**pyrB (Aspartate carbamoyltransferase catalytic subunit), Bacillus subtilis**

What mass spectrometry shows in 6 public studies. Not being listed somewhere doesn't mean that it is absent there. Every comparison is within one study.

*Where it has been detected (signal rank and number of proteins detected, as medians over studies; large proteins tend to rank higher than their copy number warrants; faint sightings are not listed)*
  cultured cells  no. 500 of 1600 (5 studies, 200 to 890)
  pellicle biofilm  no. 820 of 2500 (1 study)

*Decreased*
  transition phase vs late exponential phase, wild type [Bacillus subtilis 168 cells grown in LB]: 3.6x (n=4)
  transition phase vs late exponential phase, ymcA deletion [Bacillus subtilis 168 cells grown in LB]: 2x (n=4)
  transition phase vs late exponential phase, (p)ppGpp0 mutant [Bacillus subtilis 168 cells grown in LB]: 1.8x (n=4)
  32 h vs 8 h of biofilm growth [pellicle biofilm of Bacillus subtilis NCIB 3610]: 2.8x (n=3)